# Ddx49, Probable ATP-dependent RNA helicase DDX49, Mus musculus [Q4FZF3]

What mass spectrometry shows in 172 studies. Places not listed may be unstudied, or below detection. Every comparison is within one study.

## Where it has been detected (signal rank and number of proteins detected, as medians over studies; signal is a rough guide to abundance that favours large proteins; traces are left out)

MIN6 cells | no. 520 of 8300 (1 study)
activated splenocytes | no. 950 of 5000 (1 study)
immortalized macrophages | no. 1100 of 4900 (1 study)
small intestine | no. 1100 of 5200 (1 study)
bone marrow | no. 1400 of 6200 (1 study)
neural stem cells | no. 1400 of 6000 (2 studies, 460 to 2400)
mIMCD3 cells | no. 1400 of 5400 (1 study)
MEF cells | no. 1500 of 5100 (1 study)
gonadal adipose tissue | no. 1800 of 6400 (1 study)
large intestine | no. 2000 of 7300 (1 study)
CGR8 cells | no. 1800 of 6000 (1 study)
activated CD4+ T cells | no. 1600 of 4600 (2 studies, 1100 to 2000)
activated B cells | no. 2200 of 7800 (2 studies, 1800 to 2600)
ML-1 cells | no. 2100 of 7000 (1 study)
lung adenocarcinoma cells | no. 2100 of 5500 (1 study)
embryo | no. 2100 of 5700 (1 study)
embryo head | no. 2500 of 7400 (1 study)
E0771 cells | no. 2300 of 6000 (1 study)
MH22a cells | no. 2400 of 6300 (1 study)
gastruloids | no. 2200 of 5000 (1 study)
cytotoxic T cells | no. 2600 of 6600 (5 studies, 650 to 2800)
MutuDC cells | no. 2600 of 6400 (1 study)
primary myoblasts | no. 2400 of 5000 (2 studies, 1700 to 3100)
Th2 cells | no. 2800 of 7200 (2 studies, 1200 to 4500)
embryonic stem cells | no. 2400 of 5000 (23 studies, middle half 2000 to 2700)
muscle satellite cells | no. 1800 of 2700 (1 study)
CD8+ T cells | no. 2800 of 6800 (10 studies, middle half 2100 to 3100)
preCFU-E bone marrow progenitors | no. 2300 of 4400 (1 study)
BMA3.1A7 cells | no. 2600 of 5500 (1 study)
Neuro-2a cells | no. 3000 of 7200 (2 studies, 2300 to 3600)
head | no. 2700 of 5800 (1 study)
subcutaneous white adipose tissue | no. 2800 of 6100 (1 study)
blood progenitor cells | no. 3300 of 8300 (1 study)
hematopoietic progenitor cells | no. 2900 of 6600 (1 study)
thymus | no. 3200 of 8000 (1 study)
T-cell blasts | no. 2400 of 4100 (1 study)
neocortex | no. 2600 of 5100 (1 study)
Pfa1 cells | no. 2400 of 4100 (1 study)
Ba/F3 cells | no. 2700 of 5300 (2 studies, 2400 to 3000)
induced regulatory T cells | no. 2300 of 3800 (1 study)
pluripotent stem cells | no. 3200 of 7000 (1 study)
preMegE bone marrow progenitors | no. 2500 of 4200 (1 study)
CLU177 cells | no. 2500 of 4100 (1 study)
colon epithelial cells | no. 2700 of 4700 (1 study)
naive CD8+ T cells | no. 2700 of 4700 (2 studies, 2600 to 2700)
blastocyst | no. 2800 of 5100 (2 studies, 2300 to 3200)
LLC cells | no. 2900 of 5500 (1 study)
retinal progenitor cells | no. 2700 of 4700 (1 study)
BV-2 cells | no. 3100 of 6200 (3 studies, 3000 to 4800)
B16-F10 cells | no. 3400 of 7400 (1 study)
neuroblastoma tumor | no. 3600 of 8200 (2 studies, 3300 to 3900)
naive CD4+ T cells | no. 2700 of 4500 (1 study)
astrocytes | no. 3200 of 6200 (1 study)
ovary | no. 3200 of 5900 (1 study)
Hoxb8 progenitor cells | no. 2900 of 4800 (1 study)
pancreatic cancer organoids | no. 3000 of 5100 (1 study)
colon | no. 3400 of 6400 (2 studies, 1500 to 5200)
B cells | no. 3500 of 6800 (2 studies, 2900 to 4100)
hepatocytes | no. 3600 of 7100 (2 studies, 2900 to 4300)
stomach | no. 3800 of 7700 (2 studies, 1800 to 5700)
anterior presomitic mesoderm | no. 3700 of 7500 (1 study)
lung | no. 3500 of 6600 (3 studies, 1700 to 4400)
kidney | no. 3800 of 7400 (4 studies, 2100 to 6200)
T cells | no. 3600 of 6800 (2 studies, 3500 to 3700)
CD4+ T cells | no. 3700 of 7100 (5 studies, 1400 to 4600)
somites | no. 3800 of 7500 (1 study)
muscle stem cells | no. 3700 of 6900 (1 study)
embryonic fibroblasts | no. 3600 of 6500 (15 studies, middle half 3000 to 4300)
J774A.1 cells | no. 3400 of 5900 (1 study)
natural killer cells | no. 3100 of 4600 (1 study)
posterior presomitic mesoderm | no. 3900 of 7400 (1 study)
IMG microglial cells | no. 4000 of 7700 (2 studies, 3900 to 4200)
fibroblasts | no. 3700 of 6400 (2 studies, 2900 to 4400)
LM3 cells | no. 3500 of 5800 (1 study)
spinal cord stem cell cultures | no. 4100 of 7700 (1 study)
immortalized bone marrow-derived macrophages | no. 3400 of 5400 (2 studies, 3100 to 3700)
hepatoma cells | no. 4300 of 8600 (1 study)
spermatogonia | no. 4000 of 7300 (1 study)
Hepa 1-6 cells | no. 3700 of 6100 (2 studies, 3000 to 4500)
NIH-3T3 cells | no. 3800 of 6200 (4 studies, 3100 to 4300)
spermatocytes | no. 4100 of 7000 (1 study)
spleen | no. 4300 of 7500 (5 studies, 1200 to 5900)
brain | no. 4500 of 7500 (3 studies, 4000 to 7100)
AML cells | no. 3900 of 5600 (1 study)
lymph node T cells | no. 4400 of 7000 (1 study)
spinal cord macrophages | no. 4800 of 8400 (1 study)
bone marrow-derived macrophages | no. 4400 of 7000 (2 studies, 3900 to 5000)
RAW264.7 cells | no. 4200 of 6200 (1 study)
microglia | no. 4600 of 7000 (3 studies, 4400 to 4700)
C2C12 cells | no. 4800 of 7200 (1 study)
testis | no. 5400 of 8900 (2 studies, 4000 to 6700)
glomeruli | no. 6500 of 9700 (1 study)

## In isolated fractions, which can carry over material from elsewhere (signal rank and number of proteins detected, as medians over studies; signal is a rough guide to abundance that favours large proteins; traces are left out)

embryonic stem cells, nuclear extract | no. 580 of 3800 (1 study)
pluripotent stem cells, chromatin | no. 760 of 5600 (1 study)
embryonic stem cells, chromatin | no. 770 of 3900 (4 studies, 210 to 950)
early differentiated embryonic stem cells, chromatin | no. 1200 of 4200 (1 study)
embryonic stem cells, nucleus | no. 1400 of 5400 (2 studies, 1200 to 1500)

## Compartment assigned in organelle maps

nucleus, non-chromatin | E14TG2a cells
nucleus | liver

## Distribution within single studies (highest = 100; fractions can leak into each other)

liver 100, small intestine 98, bone marrow 85, spleen 74, down to brain 37
fractions of neural stem cells: nucleus 100, whole 39, cytosol 34

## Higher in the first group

8-cell embryo vs 4-cell embryo [mouse oocytes and preimplantation embryos]: 6.1x (n=3)
LPS + IL-4 stimulation vs naive [primary B cells from mouse lymph nodes, activated in culture]: 7.9x (n=3)
activated vs naive [primary B cells from mouse lymph nodes]: 3.4x (n=3)
LPS and IL-4 (24 h) vs naive [CD19+ B cells sorted from lymph nodes of adult C57BL/6 mice]: 2.8x (n=3)
anti-CD40 + IL-4 (40 h) vs naive [B cells purified from lymph nodes of adult C57BL/6 mice]: 2.6x (n=3)
anti-IgM (40 h) vs naive [B cells purified from lymph nodes of adult C57BL/6 mice]: 2x (n=3)
anti-IgM + anti-CD40 (40 h) vs naive [B cells purified from lymph nodes of adult C57BL/6 mice]: 2.4x (n=3)
anti-IgM + anti-CD40 + IL-4 (40 h) vs naive [B cells purified from lymph nodes of adult C57BL/6 mice]: 2.4x (n=3)
anti-IgM + IL-4 (40 h) vs naive [B cells purified from lymph nodes of adult C57BL/6 mice]: 2.4x (n=3)
blastocyst vs full-grown oocyte [blastocysts from C57BL/6J female x PWK/PhJ male mice, cultured in vitro from 8-cell embryos vs full-grown oocytes of C57BL/6J female mice]: quantified only in Blastocyst (n=2)
4 weeks vs 1 week of age [brain of C57BL/6J mice]: 2.3x (n=9)
CD3/CD28 activation for 24 h vs non-stimulated, empty vector [primary CD4+ T cells from mice transduced with an empty vector]: 2.2x (n=4)
CD3/CD28 activation for 48 h vs non-stimulated, empty vector [primary CD4+ T cells from mice transduced with an empty vector]: 2x (n=4)
CD3/CD28 stimulation for 48 h vs not stimulated, Foxk1 knockout [CD8+ T cells from wild-type mice]: 2.4x (n=4)
CYLD-deficient vs wild-type, day 4 of reprogramming [mouse embryonic fibroblasts and early iPSC colonies during reprogramming with Yamanaka factors]: 1.7x (n=3)
4 weeks vs 1 week of age [kidney of C57BL/6J mice]: 2.5x (n=10)
ischemia-reperfusion injury vs sham, both on methionine-deprived diet [kidney of male mice]: 1.7x (n=3)
late 2-cell embryo vs late 1-cell embryo [mouse oocytes and preimplantation embryos]: quantified only in late 2-cell (n=3)
liver-specific Lonp1 knockout vs wild type [liver of mice]: 2.2x (n=3)
low arginine vs normal arginine medium, both with DMSO [mouse MBEC4 brain microvascular endothelial cells]: 1.9x (n=3)
low arginine vs normal arginine medium, both with GCN2iB [mouse MBEC4 brain microvascular endothelial cells]: 1.8x (n=3)
osmotic stress (sucrose 450 mosm/L, 24 h) vs control medium, both mock transfected [mouse embryonic fibroblast (MEF) cells]: 1.7x (n=5)
osmotic stress (sucrose 450 mosm/L, 24 h) vs control medium, both Bpgm knockdown [mouse embryonic fibroblast (MEF) cells]: 1.7x (n=5)
24 h activation with anti-CD3/CD28 vs resting, young mice [naive CD4+ T cells purified from spleens of mice]: 3.3x (n=3)

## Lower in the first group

rapamycin vs no rapamycin, both with anti-IgM + anti-CD40 + IL-4 [primary B cells from mouse lymph nodes, activated in culture]: 1.6x (n=3)
quizartinib (24 h) vs untreated [mouse Ba/F3 cells expressing FLT3-ITD with the insertion in the juxtamembrane domain]: 2.2x (n=4)
quizartinib (24 h) vs untreated [mouse Ba/F3 cells expressing FLT3-ITD with the insertion in the tyrosine kinase domain]: 1.9x (n=4)
midostaurin (100 nM, 24 h) vs untreated [subcellular fractions of mouse Ba/F3 cells expressing FLT3-ITD in the juxtamembrane domain]: 1.8x (n=3)
DSS colitis day 10 vs healthy [decellularized extracellular matrix of colon from mice]: 2.9x (n=5)
cycloheximide vs none, during 4.5 h anti-CD3 restimulation, wild type [in vitro activated cytotoxic T lymphocytes from mouse, maintained in IL-2]: 1.5x (n=4)
2i + LIF medium vs serum + LIF medium [chromatin purified by SPACE from 46C mouse embryonic stem cells]: 1.5x (n=2)
50 nM rapamycin (40 h) vs DMSO in Ctu1 knockout cells [mouse EPP2 pancreatic cancer cells with doxycycline-induced Cas9]: 1.7x (n=5)
50 nM rapamycin (40 h) vs DMSO in Elp3 knockout cells [mouse EPP2 pancreatic cancer cells with doxycycline-induced Cas9]: 1.5x (n=5)
day 4 neutrophils vs day 0 progenitors, control cells [neutrophils differentiated from mouse Hoxb8 cells for 4 days vs mouse Hoxb8 cell-derived progenitors, before differentiation]: 1.9x (n=3)
differentiated enterocyte-like state (Wnt inhibition with IWP-2) vs crypt-like state (Wnt stimulation with CHIR99021) [mini-gut organoids grown from mouse Lgr5+ intestinal stem cells in Matrigel]: 2.9x (n=3)
differentiated (Wnt inhibition, IWP-2) vs crypt-like (Wnt stimulation, CHIR99021) [mini-gut organoids grown in Matrigel from mouse Lgr5+ intestinal stem cells]: 2.9x (n=3)
IL-4 vs untreated [cultured primary mouse mast cells]: 2x (n=4)
IgE and IL-4 vs untreated [cultured primary mouse mast cells]: 2.9x (n=4)
zygotene vs leptotene spermatocytes [sorted male germ cells from mouse testis]: 1.6x (n=3)
cold (5 °C) vs thermoneutral (30 °C), 3 weeks [subcutaneous white adipose tissue of male C57BL/6J mice]: quantified only in sWAT thermoneutral (n=5)

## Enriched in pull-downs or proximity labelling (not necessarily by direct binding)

HA-IKZF1 wild-type pull-down vs control cells pull-down [anti-HA pull-downs from mouse B3 pre-B cells]: 30x (n=3)
Klf2 pull-down vs control pull-down [nuclear extracts of mouse embryonic stem cells incubated with beads]: 4.2x (n=2, technical repeats)
EU-labelled vs no-EU control, 6 h of NANOG degradation [EU-RNA click-chemistry pull-downs from mouse embryonic stem cells]: quantified only in EU 6 h (n=3)

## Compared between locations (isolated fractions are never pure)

nuclear extract vs cytosolic fraction [fractions of E14 mouse embryonic stem cells]: 4.7x higher (n=2)
nucleus vs whole cell input [mouse neural stem cells]: 2.6x higher (n=4)
nucleus vs cytosol [mouse neural stem cells]: 2.9x higher (n=4)